**Plasmodium falciparum Uncharacterized protein (PF3D7_1223000)**

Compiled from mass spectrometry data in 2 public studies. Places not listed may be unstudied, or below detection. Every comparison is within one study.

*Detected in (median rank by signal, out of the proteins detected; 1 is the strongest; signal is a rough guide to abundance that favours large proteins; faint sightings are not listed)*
gametocytes	no. 2600 of 4300 (1 study)
asexual blood stage (Plasmodium falciparum with Homo sapiens)	no. 4000 of 5900 (1 study)

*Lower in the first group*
DPL deletion vs wild type, day 9, in Plasmodium falciparum IGP2 gametocytes in cultured human red blood cells: 3.1× (n=4)